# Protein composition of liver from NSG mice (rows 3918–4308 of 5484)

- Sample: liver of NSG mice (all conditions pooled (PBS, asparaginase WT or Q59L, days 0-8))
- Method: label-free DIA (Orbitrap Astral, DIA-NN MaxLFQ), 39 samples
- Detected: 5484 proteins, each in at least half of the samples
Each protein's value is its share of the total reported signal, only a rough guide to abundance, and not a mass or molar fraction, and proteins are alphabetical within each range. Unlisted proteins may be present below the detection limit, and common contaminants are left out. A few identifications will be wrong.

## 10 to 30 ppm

| gene name | accession | name |
| --- | --- | --- |
| Aatf | Q9JKX4 | Protein AATF |
| Abca1 | P41233 | Phospholipid-transporting ATPase ABCA1 |
| Abcb6 | Q9DC29 | ATP-binding cassette sub-family B member 6 |
| Abcb8 | Q9CXJ4 | Mitochondrial potassium channel ATP-binding subunit |
| Abhd12 | Q99LR1 | Lysophosphatidylserine lipase ABHD12 |
| Abi3 | Q8BYZ1 | ABI gene family member 3 |
| Ablim3 | Q69ZX8 | Actin-binding LIM protein 3 |
| Acad12 | D3Z7X0 | Acyl-Coenzyme A dehydrogenase family, member 12 |
| Acbd6 | Q9D061 | Acyl-CoA-binding domain-containing protein 6 |
| Acmsd | Q8R519 | 2-amino-3-carboxymuconate-6-semialdehyde decarboxylase |
| Acot1 | O55137 | Acyl-coenzyme A thioesterase 1 |
| Actr10 | Q9QZB7 | Actin-related protein 10 |
| Adipoq | Q60994 | Adiponectin |
| Adnp | Q9Z103 | Activity-dependent neuroprotector homeobox protein |
| Aftph | Q80WT5 | Aftiphilin |
| Alas2 | P08680 | 5-aminolevulinate synthase, erythroid-specific, mitochondrial |
| Anapc2 | Q8BZQ7 | Anaphase-promoting complex subunit 2 |
| Ano10 | Q8BH79 | Anoctamin-10 |
| Ap5b1 | Q3TAP4 | AP-5 complex subunit beta-1 |
| Aqr | Q8CFQ3 | RNA helicase aquarius |
| Arfgef1 | G3X9K3 | Brefeldin A-inhibited guanine nucleotide-exchange protein 1 |
| Arhgap12 | Q8C0D4 | Rho GTPase-activating protein 12 |
| Arhgap21 | Q6DFV3 | Rho GTPase-activating protein 21 |
| Arhgap25 | Q8BYW1 | Rho GTPase-activating protein 25 |
| Arhgap27 | A2AB59 | Rho GTPase-activating protein 27 |
| Arhgap31 | A6X8Z5 | Rho GTPase-activating protein 31 |
| Arhgap42 | B2RQE8 | Rho GTPase-activating protein 42 |
| Arhgef5 | E9Q7D5 | Rho guanine nucleotide exchange factor 5 |
| Arih2 | Q9Z1K6 | E3 ubiquitin-protein ligase ARIH2 |
| Arrb2 | Q91YI4 | Beta-arrestin-2 |
| Atrx | Q61687 | Transcriptional regulator ATRX |
| Atxn3 | Q9CVD2 | Ataxin-3 |
| B3gat3 | P58158 | Galactosylgalactosylxylosylprotein 3-beta-glucuronosyltransferase 3 |
| Bag2 | Q91YN9 | BAG family molecular chaperone regulator 2 |
| Bcor | Q8CGN4 | BCL-6 corepressor |
| Bloc1s1 | O55102 | Biogenesis of lysosome-related organelles complex 1 subunit 1 |
| Bloc1s3 | Q5U5M8 | Biogenesis of lysosome-related organelles complex 1 subunit 3 |
| Brix1 | Q9DCA5 | Ribosome biogenesis protein BRX1 homolog |
| Brox | Q8K2Q7 | BRO1 domain-containing protein BROX |
| Bud31 | Q6PGH1 | Protein BUD31 homolog |
| Bysl | O54825 | Bystin |
| C2 | P21180 | Complement C2 |
| Cacna1c | Q01815 | Voltage-dependent L-type calcium channel subunit alpha-1C |
| Cand2 | Q6ZQ73 | Cullin-associated NEDD8-dissociated protein 2 |
| Cars2 | Q8BYM8 | Probable cysteine--tRNA ligase, mitochondrial |
| Cbl | P22682 | E3 ubiquitin-protein ligase CBL |
| Cblb | Q3TTA7 | E3 ubiquitin-protein ligase CBL-B |
| Ccdc134 | Q8C7V8 | Coiled-coil domain-containing protein 134 |
| Ccdc186 | Q8C9S4 | Coiled-coil domain-containing protein 186 |
| Ccser2 | Q3UHI0 | Serine-rich coiled-coil domain-containing protein 2 |
| Ccz1 | Q8C1Y8 | Vacuolar fusion protein CCZ1 homolog |
| Cd38 | P56528 | ADP-ribosyl cyclase/cyclic ADP-ribose hydrolase 1 |
| Cd82 | P40237 | CD82 antigen |
| Cdc26 | Q99JP4 | Anaphase-promoting complex subunit CDC26 |
| Cdc40 | Q9DC48 | Pre-mRNA-processing factor 17 |
| Cdc42ep2 | Q8JZX9 | Cdc42 effector protein 2 |
| Cdk13 | Q69ZA1 | Cyclin-dependent kinase 13 |
| Cdk2 | P97377 | Cyclin-dependent kinase 2 |
| Cdk9 | Q99J95 | Cyclin-dependent kinase 9 |
| Cebpb | P28033 | CCAAT/enhancer-binding protein beta |
| Celf1 | P28659 | CUGBP Elav-like family member 1 |
| Cep170 | Q6A065 | Centrosomal protein of 170 kDa |
| Chid1 | Q922Q9 | Chitinase domain-containing protein 1 |
| Chlsn | Q9CXL3 | Cholesin |
| Cic | Q924A2 | Protein capicua homolog |
| Clip2 | Q9Z0H8 | CAP-Gly domain-containing linker protein 2 |
| Cmtm6 | Q9CZ69 | CKLF-like MARVEL transmembrane domain-containing protein 6 |
| Cnot9 | Q9JKY0 | CCR4-NOT transcription complex subunit 9 |
| Cog3 | Q8CI04 | Conserved oligomeric Golgi complex subunit 3 |
| Cog7 | Q3UM29 | Conserved oligomeric Golgi complex subunit 7 |
| Commd8 | Q9CZG3 | COMM domain-containing protein 8 |
| Coq8b | Q566J8 | Atypical kinase COQ8B, mitochondrial |
| Cox15 | Q8BJ03 | Heme A synthase COX15 |
| Cox18 | Q8VC74 | Cytochrome c oxidase assembly protein COX18, mitochondrial |
| Cpd | O89001 | Carboxypeptidase D |
| Cr1l | Q64735 | Complement component receptor 1-like protein |
| Crlf3 | Q9Z2L7 | Cytokine receptor-like factor 3 |
| Crtc2 | Q3U182 | CREB-regulated transcription coactivator 2 |
| Crybg1 | A0A0G2JG52 | Crystallin beta-gamma domain containing 1 |
| Csf1r | P09581 | Macrophage colony-stimulating factor 1 receptor |
| Cstf2t | Q8C7E9 | Cleavage stimulation factor subunit 2 tau variant |
| Ctif | Q6PEE2 | CBP80/20-dependent translation initiation factor |
| Cwc27 | Q3TKY6 | Spliceosome-associated protein CWC27 homolog |
| Cwf19l1 | Q8CI33 | CWF19-like protein 1 |
| Cyp2c39 | P56656 | Cytochrome P450 2C39 |
| Cyp4f13 | Q99N19 | Cytochrome P450 CYP4F13 |
| Cyp4f3 | Q99N16 | Cytochrome P450 4F3 |
| Cyrib | Q921M7 | CYFIP-related Rac1 interactor B |
| Dap | Q91XC8 | Death-associated protein 1 |
| Ddx50 | Q99MJ9 | ATP-dependent RNA helicase DDX50 |
| Derpc | P0CG14 | Decreased expression in renal and prostate cancer protein |
| Dhrsx | Q8VBZ0 | Polyprenol dehydrogenase |
| Dhx36 | Q8VHK9 | ATP-dependent DNA/RNA helicase DHX36 |
| Dhx58 | Q99J87 | ATP-dependent RNA helicase DHX58 |
| Dis3l | Q8C0S1 | DIS3-like exonuclease 1 |
| Dmac2l | Q9CRA7 | ATP synthase subunit s, mitochondrial |
| Dnah7c | A0A087WR13 | Dynein axonemal heavy chain 7 |
| Dnaja4 | Q9JMC3 | DnaJ homolog subfamily A member 4 |
| Dock2 | Q8C3J5 | Dedicator of cytokinesis protein 2 |
| Dock5 | B2RY04 | Dedicator of cytokinesis protein 5 |
| Dpp8 | Q80YA7 | Dipeptidyl peptidase 8 |
| Dstyk | Q6XUX1 | Dual serine/threonine and tyrosine protein kinase |
| Dus3l | Q91XI1 | tRNA-dihydrouridine(47) synthase [NAD(P)(+)]-like |
| Dysf | Q9ESD7 | Dysferlin |
| Efr3a | Q8BG67 | Protein EFR3 homolog A |
| Eif2b1 | Q99LC8 | Translation initiation factor eIF2B subunit alpha |
| Eif4ebp1 | Q60876 | Eukaryotic translation initiation factor 4E-binding protein 1 |
| Eif4enif1 | Q9EST3 | Eukaryotic translation initiation factor 4E transporter |
| Eml3 | Q8VC03 | Echinoderm microtubule-associated protein-like 3 |
| Eng | Q63961 | Endoglin |
| Eral1 | Q9CZU4 | GTPase Era, mitochondrial |
| Ermp1 | Q3UVK0 | Endoplasmic reticulum metallopeptidase 1 |
| Exoc4 | O35382 | Exocyst complex component 4 |
| Exoc8 | Q6PGF7 | Exocyst complex component 8 |
| Exosc2 | Q8VBV3 | Exosome complex component RRP4 |
| Exosc4 | Q921I9 | Exosome complex component RRP41 |
| F11 | Q91Y47 | Coagulation factor XI |
| Fam120c | Q8C3F2 | Constitutive coactivator of PPAR-gamma-like protein 2 |
| Fam98a | Q3TJZ6 | Protein FAM98A |
| Flt4 | P35917 | Vascular endothelial growth factor receptor 3 |
| Fmnl2 | A2APV2 | Formin-like protein 2 |
| Fnbp1 | Q80TY0 | Formin-binding protein 1 |
| Fnbp4 | Q6ZQ03 | Formin-binding protein 4 |
| Fnta | Q61239 | Protein farnesyltransferase/geranylgeranyltransferase type-1 subunit alpha |
| Foxk1 | P42128 | Forkhead box protein K1 |
| Frmd8 | Q3UFK8 | FERM domain-containing protein 8 |
| Fry | E9Q8I9 | Protein furry homolog |
| Ftsj3 | Q9DBE9 | pre-rRNA 2'-O-ribose RNA methyltransferase FTSJ3 |
| Gabpa | Q00422 | GA-binding protein alpha chain |
| Gabpb2 | P81069 | GA-binding protein subunit beta-2 |
| Gbp2 | Q9Z0E6 | Guanylate-binding protein 2 |
| Gbp6 | A0A0G2JDV3 | Guanylate-binding protein 6 |
| Gbp7 | Q91Z40 | Guanylate-binding protein 7 |
| Get4 | Q9D1H7 | Golgi to ER traffic protein 4 homolog |
| Gfap | P03995 | Glial fibrillary acidic protein |
| Gga3 | Q8BMI3 | ADP-ribosylation factor-binding protein GGA3 |
| Ggh | Q9Z0L8 | Gamma-glutamyl hydrolase |
| Glb1l | Q8VC60 | Beta-galactosidase-1-like protein |
| Gltpd2 | Q8K0R6 | Glycolipid transfer protein domain-containing protein 2 |
| Gnaq | P21279 | Guanine nucleotide-binding protein G(q) subunit alpha |
| Gpatch11 | Q3UFS4 | G patch domain-containing protein 11 |
| Gpcpd1 | Q8C0L9 | Glycerophosphocholine phosphodiesterase GPCPD1 |
| Grk2 | Q99MK8 | Beta-adrenergic receptor kinase 1 |
| Grwd1 | Q810D6 | Glutamate-rich WD repeat-containing protein 1 |
| Gsk3b | Q9WV60 | Glycogen synthase kinase-3 beta |
| Gtf2f2 | Q8R0A0 | General transcription factor IIF subunit 2 |
| Gtf2h2 | Q9JIB4 | General transcription factor IIH subunit 2 |
| Gtf3c1 | Q8K284 | General transcription factor 3C polypeptide 1 |
| Gucy1a1 | Q9ERL9 | Guanylate cyclase soluble subunit alpha-1 |
| Guf1 | Q8C3X4 | Translation factor Guf1, mitochondrial |
| Hbb-bh1 | P04444 | Hemoglobin subunit beta-H1 |
| Hck | P08103 | Tyrosine-protein kinase HCK |
| Heatr1 | G3X9B1 | HEAT repeat-containing protein 1 |
| Heatr6 | Q6P1G0 | HEAT repeat-containing protein 6 |
| Hfe | P70387 | Hereditary hemochromatosis protein homolog |
| Hikeshi | Q9DD02 | Protein Hikeshi |
| Hmbox1 | Q8BJA3 | Homeobox-containing protein 1 |
| Hmga2 | P52927 | High mobility group protein HMGI-C |
| Hycc2 | Q8C729 | Hyccin 2 |
| Ibtk | Q6ZPR6 | Inhibitor of Bruton tyrosine kinase |
| Ifit1 | Q64282 | Antiviral innate immune response effector IFIT1 |
| Ifit3 | Q64345 | Interferon-induced protein with tetratricopeptide repeats 3 |
| Impdh1 | P50096 | Inosine-5'-monophosphate dehydrogenase 1 |
| Ints1 | Q6P4S8 | Integrator complex subunit 1 |
| Ipo4 | Q8VI75 | Importin-4 |
| Irf9 | Q61179 | Interferon regulatory factor 9 |
| Isca1 | Q9D924 | Iron-sulfur cluster assembly 1 homolog, mitochondrial |
| Itch | Q8C863 | E3 ubiquitin-protein ligase Itchy |
| Itga3 | Q62470 | Integrin alpha-3 |
| Itgav | P43406 | Integrin alpha-V |
| Jagn1 | Q5XKN4 | Protein jagunal homolog 1 |
| Kat7 | Q5SVQ0 | Histone acetyltransferase KAT7 |
| Kctd10 | Q922M3 | BTB/POZ domain-containing adapter for CUL3-mediated RhoA degradation protein 3 |
| Kif3b | Q61771 | Kinesin-like protein KIF3B |
| Klhdc7a | A2APT9 | Kelch domain-containing protein 7A |
| Klhl9 | Q6ZPT1 | Kelch-like protein 9 |
| Kpna6 | O35345 | Importin subunit alpha-7 |
| Lama5 | Q61001 | Laminin subunit alpha-5 |
| Lancl2 | Q9JJK2 | LanC-like protein 2 |
| Ldlrap1 | Q8C142 | Low density lipoprotein receptor adapter protein 1 |
| Llgl2 | Q3TJ91 | LLGL scribble cell polarity complex component 2 |
| Lmf2 | Q8C3X8 | Lipase maturation factor 2 |
| Lnpep | Q8C129 | Leucyl-cystinyl aminopeptidase |
| Lrrc25 | Q8K1T1 | Leucine-rich repeat-containing protein 25 |
| Lsg1 | Q3UM18 | Large subunit GTPase 1 homolog |
| Lyrm7 | Q9DA03 | Complex III assembly factor LYRM7 |
| Maco1 | Q7TQE6 | Macoilin |
| Mad1l1 | Q9WTX8 | Mitotic spindle assembly checkpoint protein MAD1 |
| Magix | Q4KL35 | PDZ domain-containing protein MAGIX |
| Man1a2 | P39098 | Mannosyl-oligosaccharide 1,2-alpha-mannosidase IB |
| Map3k7 | Q62073 | Mitogen-activated protein kinase kinase kinase 7 |
| Mapk9 | Q9WTU6 | Mitogen-activated protein kinase 9 |
| Mblac1 | Q8BWY4 | Metallo-beta-lactamase domain-containing protein 1 |
| Mcat | Q8R3F5 | Malonyl-CoA-acyl carrier protein transacylase, mitochondrial |
| Meak7 | Q8K0P3 | MTOR-associated protein MEAK7 |
| Mettl13 | Q91YR5 | eEF1A lysine and N-terminal methyltransferase |
| Mff | Q6PCP5 | Mitochondrial fission factor |
| Mgmt | P26187 | Methylated-DNA--protein-cysteine methyltransferase |
| Micall2 | Q3TN34 | MICAL-like protein 2 |
| Minpp1 | Q9Z2L6 | Multiple inositol polyphosphate phosphatase 1 |
| Mipep | A6H611 | Mitochondrial intermediate peptidase |
| Mlkl | Q9D2Y4 | Mixed lineage kinase domain-like protein |
| Mlx | O08609 | Max-like protein X |
| Mmgt1 | Q8K273 | ER membrane protein complex subunit 5 |
| Mndal | D0QMC3 | Myeloid cell nuclear differentiation antigen-like protein |
| Mrpl3 | Q99N95 | Large ribosomal subunit protein uL3m |
| Mrpl45 | Q9D0Q7 | Large ribosomal subunit protein mL45 |
| Msrb3 | Q8BU85 | Methionine-R-sulfoxide reductase B3, mitochondrial |
| Mtch1 | Q791T5 | Mitochondrial carrier homolog 1 |
| Mtmr3 | Q8K296 | Phosphatidylinositol-3,5-bisphosphate 3-phosphatase MTMR3 |
| Mtrfr | Q80VP5 | Mitochondrial translation release factor in rescue |
| Naa16 | Q9DBB4 | N-alpha-acetyltransferase 16, NatA auxiliary subunit |
| Naa20 | P61600 | N-alpha-acetyltransferase 20 |
| Naa35 | Q6PHQ8 | N-alpha-acetyltransferase 35, NatC auxiliary subunit |
| Nanp | Q9CPT3 | N-acylneuraminate-9-phosphatase |
| Nat9 | Q3UG98 | Alpha/beta-tubulin-N-acetyltransferase 9 |
| Nck2 | O55033 | Cytoplasmic protein NCK2 |
| Nckipsd | Q9ESJ4 | NCK-interacting protein with SH3 domain |
| Ncor2 | Q9WU42 | Nuclear receptor corepressor 2 |
| Ndufb1 | P0DN34 | NADH dehydrogenase [ubiquinone] 1 beta subcomplex subunit 1 |
| Nedd4l | Q8CFI0 | E3 ubiquitin-protein ligase NEDD4-like |
| Nelfb | Q8C4Y3 | Negative elongation factor B |
| Nipbl | Q6KCD5 | Nipped-B-like protein |
| Nmnat3 | Q99JR6 | Nicotinamide/nicotinic acid mononucleotide adenylyltransferase 3 |
| Nom1 | Q3UFM5 | Nucleolar MIF4G domain-containing protein 1 |
| Nrbp2 | Q91V36 | Nuclear receptor-binding protein 2 |
| Nup107 | Q8BH74 | Nuclear pore complex protein Nup107 |
| Nup35 | Q8R4R6 | Nucleoporin NUP35 |
| Oard1 | Q8R5F3 | ADP-ribose glycohydrolase OARD1 |
| Oga | Q9EQQ9 | Protein O-GlcNAcase |
| Pak3 | Q61036 | Serine/threonine-protein kinase PAK 3 |
| Pak4 | Q8BTW9 | Serine/threonine-protein kinase PAK 4 |
| Pank1 | Q8K4K6 | Pantothenate kinase 1 |
| Pank4 | Q80YV4 | 4'-phosphopantetheine phosphatase |
| Parg | O88622 | Poly(ADP-ribose) glycohydrolase |
| Parl | Q5XJY4 | Presenilin-associated rhomboid-like protein, mitochondrial |
| Parp12 | Q8BZ20 | Protein mono-ADP-ribosyltransferase PARP12 |
| Parp14 | Q2EMV9 | Protein mono-ADP-ribosyltransferase PARP14 |
| Pbxip1 | Q3TVI8 | Pre-B-cell leukemia transcription factor-interacting protein 1 |
| Pcf11 | G3X9Z4 | Pre-mRNA cleavage complex 2 protein Pcf11 |
| Pdcl3 | Q8BVF2 | Phosducin-like protein 3 |
| Pdf | S4R2K0 | Peptide deformylase, mitochondrial |
| Pdzd8 | B9EJ80 | PDZ domain-containing protein 8 |
| Peak1 | Q69Z38 | Inactive tyrosine-protein kinase PEAK1 |
| Pglyrp2 | Q8VCS0 | N-acetylmuramoyl-L-alanine amidase |
| Pgs1 | Q8BHF7 | CDP-diacylglycerol--glycerol-3-phosphate 3-phosphatidyltransferase, mitochondrial |
| Phka2 | Q8BWJ3 | Phosphorylase b kinase regulatory subunit alpha, liver isoform |
| Pik3c2a | Q61194 | Phosphatidylinositol 4-phosphate 3-kinase C2 domain-containing subunit alpha |
| Pkn1 | P70268 | Serine/threonine-protein kinase N1 |
| Plcb1 | Q9Z1B3 | 1-phosphatidylinositol 4,5-bisphosphate phosphodiesterase beta-1 |
| Plek | Q9JHK5 | Pleckstrin |
| Ppig | A2AR02 | Peptidyl-prolyl cis-trans isomerase G |
| Ppme1 | Q8BVQ5 | Protein phosphatase methylesterase 1 |
| Ppp1r12b | Q8BG95 | Protein phosphatase 1 regulatory subunit 12B |
| Ppp2r2d | Q925E7 | Serine/threonine-protein phosphatase 2A 55 kDa regulatory subunit B delta isoform |
| Ppp4r1 | Q8K2V1 | Serine/threonine-protein phosphatase 4 regulatory subunit 1 |
| Ppwd1 | Q8CEC6 | Peptidylprolyl isomerase domain and WD repeat-containing protein 1 |
| Prkaa1 | Q5EG47 | 5'-AMP-activated protein kinase catalytic subunit alpha-1 |
| Prmt3 | Q922H1 | Protein arginine N-methyltransferase 3 |
| Psat1 | Q99K85 | Phosphoserine aminotransferase |
| Psmg1 | Q9JK23 | Proteasome assembly chaperone 1 |
| Pstpip2 | Q99M15 | Proline-serine-threonine phosphatase-interacting protein 2 |
| Pten | O08586 | Phosphatidylinositol 3,4,5-trisphosphate 3-phosphatase and dual-specificity protein phosphatase PTEN |
| Ptpmt1 | Q66GT5 | Phosphatidylglycerophosphatase and protein-tyrosine phosphatase 1 |
| Ptpn12 | P35831 | Tyrosine-protein phosphatase non-receptor type 12 |
| Pts | Q9R1Z7 | 6-pyruvoyl tetrahydrobiopterin synthase |
| Pum3 | Q8BKS9 | Pumilio homolog 3 |
| Pus7 | Q91VU7 | Pseudouridylate synthase 7 homolog |
| Pwp2 | Q8BU03 | Periodic tryptophan protein 2 homolog |
| Q80WR5 | Q80WR5 | UPF0688 protein C1orf174 homolog |
| Q9D9H8 | Q9D9H8 | Mitochondrial protein C2orf69 homolog |
| Qsox1 | Q8BND5 | Sulfhydryl oxidase 1 |
| R3hdm1 | E9Q9Q2 | R3H domain containing 1 |
| Rab23 | P35288 | Ras-related protein Rab-23 |
| Rab43 | Q8CG50 | Ras-related protein Rab-43 |
| Rabgef1 | Q9JM13 | Rab5 GDP/GTP exchange factor |
| Rabggtb | P53612 | Geranylgeranyl transferase type-2 subunit beta |
| Rad21 | Q61550 | Double-strand-break repair protein rad21 homolog |
| Ralbp1 | Q62172 | RalA-binding protein 1 |
| Rap2c | Q8BU31 | Ras-related protein Rap-2c |
| Rasa1 | E9PYG6 | Ras GTPase-activating protein 1 |
| Rbks | Q8R1Q9 | Ribokinase |
| Rbm15 | Q0VBL3 | RNA-binding protein 15 |
| Rbm33 | Q9CXK9 | RNA-binding protein 33 |
| Rbm4 | Q8C7Q4 | RNA-binding protein 4 |
| Renbp | P82343 | N-acylglucosamine 2-epimerase |
| Reps2 | Q80XA6 | RalBP1-associated Eps domain-containing protein 2 |
| Rexo4 | Q6PAQ4 | RNA exonuclease 4 |
| Rfk | Q8CFV9 | Riboflavin kinase |
| Rgl3 | Q3UYI5 | Ral guanine nucleotide dissociation stimulator-like 3 |
| Ric8a | Q3TIR3 | Chaperone Ric-8A |
| Riok3 | Q9DBU3 | Serine/threonine-protein kinase RIO3 |
| Riox2 | Q8CD15 | Ribosomal oxygenase 2 |
| Rpf2 | Q9JJ80 | Ribosome production factor 2 homolog |
| Rpl37a | P61514 | Large ribosomal subunit protein eL43 |
| Rprd2 | Q6NXI6 | Regulation of nuclear pre-mRNA domain-containing protein 2 |
| Rps6ka1 | P18653 | Ribosomal protein S6 kinase alpha-1 |
| Rptor | Q8K4Q0 | Regulatory-associated protein of mTOR |
| Rras2 | P62071 | Ras-related protein R-Ras2 |
| Rrm1 | P07742 | Ribonucleoside-diphosphate reductase large subunit |
| Rrs1 | Q9CYH6 | Ribosome biogenesis regulatory protein homolog |
| Rxra | P28700 | Retinoic acid receptor RXR-alpha |
| Sash1 | P59808 | SAM and SH3 domain-containing protein 1 |
| Scaf8 | Q6DID3 | SR-related and CTD-associated factor 8 |
| Scyl1 | Q9EQC5 | N-terminal kinase-like protein |
| Sdsl | Q8R238 | Serine dehydratase-like |
| Selenop | P70274 | Selenoprotein P |
| Serpina3g | Q5I2A0 | Serine protease inhibitor A3G |
| Sh3kbp1 | Q8R550 | SH3 domain-containing kinase-binding protein 1 |
| Shroom1 | Q5SX79 | Protein Shroom1 |
| Siae | P70665 | Sialate O-acetylesterase |
| Skic3 | F8VPK0 | Superkiller complex protein 3 |
| Slc12a4 | Q9JIS8 | Solute carrier family 12 member 4 |
| Slc20a2 | Q80UP8 | Sodium-dependent phosphate transporter 2 |
| Slc25a17 | O70579 | Peroxisomal membrane protein PMP34 |
| Slc35a3 | Q8R1T4 | UDP-N-acetylglucosamine transporter |
| Slco2a1 | Q9EPT5 | Solute carrier organic anion transporter family member 2A1 |
| Slx9 | P58468 | Ribosome biogenesis protein SLX9 homolog |
| Smad2 | Q62432 | Mothers against decapentaplegic homolog 2 |
| Smarcb1 | Q9Z0H3 | SWI/SNF-related matrix-associated actin-dependent regulator of chromatin subfamily B member 1 |
| Smg6 | P61406 | Telomerase-binding protein EST1A |
| Snrpb | P27048 | Small nuclear ribonucleoprotein-associated protein B |
| Snx13 | Q6PHS6 | Sorting nexin-13 |
| Snx17 | Q8BVL3 | Sorting nexin-17 |
| Snx30 | Q8CE50 | Sorting nexin-30 |
| Snx8 | Q8CFD4 | Sorting nexin-8 |
| Sparcl1 | P70663 | SPARC-like protein 1 |
| Specc1l | Q2KN98 | Cytospin-A |
| Spg7 | Q3ULF4 | Mitochondrial inner membrane m-AAA protease component paraplegin |
| Srpk2 | O54781 | SRSF protein kinase 2 |
| St3gal4 | Q91Y74 | CMP-N-acetylneuraminate-beta-galactosamide-alpha-2,3-sialyltransferase 4 |
| Stac2 | Q8R1B0 | SH3 and cysteine-rich domain-containing protein 2 |
| Stambp | Q9CQ26 | STAM-binding protein |
| Stat6 | P52633 | Signal transducer and transcription activator 6 |
| Stk38l | Q7TSE6 | Serine/threonine-protein kinase 38-like |
| Strn3 | Q9ERG2 | Striatin-3 |
| Stx8 | O88983 | Syntaxin-8 |
| Sumf2 | Q8BPG6 | Inactive C-alpha-formylglycine-generating enzyme 2 |
| Surf1 | P09925 | Surfeit locus protein 1 |
| Sympk | Q80X82 | Symplekin |
| Syne2 | Q6ZWQ0 | Nesprin-2 |
| Taf7 | Q9R1C0 | Transcription initiation factor TFIID subunit 7 |
| Tanc1 | Q0VGY8 | Protein TANC1 |
| Taok1 | Q5F2E8 | Serine/threonine-protein kinase TAO1 |
| Tapbpl | Q8VD31 | Tapasin-related protein |
| Tbc1d10b | Q8BHL3 | TBC1 domain family member 10B |
| Tbc1d2b | Q3U0J8 | TBC1 domain family member 2B |
| Tbc1d8b | A3KGB4 | TBC1 domain family member 8B |
| Tbc1d9b | Q5SVR0 | TBC1 domain family member 9B |
| Tep1 | P97499 | Telomerase protein component 1 |
| Tfrc | Q62351 | Transferrin receptor protein 1 |
| Tgfb1i1 | Q62219 | Transforming growth factor beta-1-induced transcript 1 protein |
| Tgfbi | P82198 | Transforming growth factor-beta-induced protein ig-h3 |
| Thoc5 | Q8BKT7 | THO complex subunit 5 homolog |
| Thoc6 | Q5U4D9 | THO complex subunit 6 homolog |
| Tle5 | P63002 | TLE family member 5 |
| Tmem62 | Q8BXJ9 | Transmembrane protein 62 |
| Tmsb15b1 | A2AF33 | Thymosin beta |
| Tmx3 | Q8BXZ1 | Protein disulfide-isomerase TMX3 |
| Tnpo2 | Q99LG2 | Transportin-2 |
| Tnrc6b | Q8BKI2 | Trinucleotide repeat-containing gene 6B protein |
| Top3b | Q9Z321 | DNA topoisomerase 3-beta-1 |
| Tox4 | Q8BU11 | TOX high mobility group box family member 4 |
| Trafd1 | Q3UDK1 | TRAF-type zinc finger domain-containing protein 1 |
| Trim21 | Q62191 | E3 ubiquitin-protein ligase TRIM21 |
| Trmt5 | Q9D0C4 | tRNA (guanine(37)-N(1))-methyltransferase |
| Trmt6 | Q8CE96 | tRNA (adenine(58)-N(1))-methyltransferase non-catalytic subunit TRM6 |
| Ttc33 | Q9D6K7 | Tetratricopeptide repeat protein 33 |
| Tubb1 | A2AQ07 | Tubulin beta-1 chain |
| Twf2 | Q9Z0P5 | Twinfilin-2 |
| Txnl4a | P83877 | Thioredoxin-like protein 4A |
| Ube4b | Q9ES00 | Ubiquitin conjugation factor E4 B |
| Ubr5 | Q80TP3 | E3 ubiquitin-protein ligase UBR5 |
| Upf2 | A2AT37 | Regulator of nonsense transcripts 2 |
| Usp33 | Q8R5K2 | Ubiquitin carboxyl-terminal hydrolase 33 |
| Utp14a | Q640M1 | U3 small nucleolar RNA-associated protein 14 homolog A |
| Vars2 | Q3U2A8 | Valine--tRNA ligase, mitochondrial |
| Vps13a | Q5H8C4 | Intermembrane lipid transfer protein VPS13A |
| Vps16 | Q920Q4 | Vacuolar protein sorting-associated protein 16 homolog |
| Vps18 | Q8R307 | Vacuolar protein sorting-associated protein 18 homolog |
| Vps4a | Q8VEJ9 | Vacuolar protein sorting-associated protein 4A |
| Wars2 | Q9CYK1 | Tryptophan--tRNA ligase, mitochondrial |
| Washc4 | Q3UMB9 | WASH complex subunit 4 |
| Wdr37 | Q8CBE3 | WD repeat-containing protein 37 |
| Wdr43 | Q6ZQL4 | WD repeat-containing protein 43 |
| Yif1b | Q9CX30 | Protein YIF1B |
| Yy1 | Q00899 | Transcriptional repressor protein YY1 |
| Zc3h7b | F8VPP8 | Zinc finger CCCH type containing 7B |
| Zhx2 | Q8C0C0 | Zinc fingers and homeoboxes protein 2 |
| Znf512 | Q69Z99 | Zinc finger protein 512 |
| Zng1 | Q8VEH6 | Zinc-regulated GTPase metalloprotein activator 1 |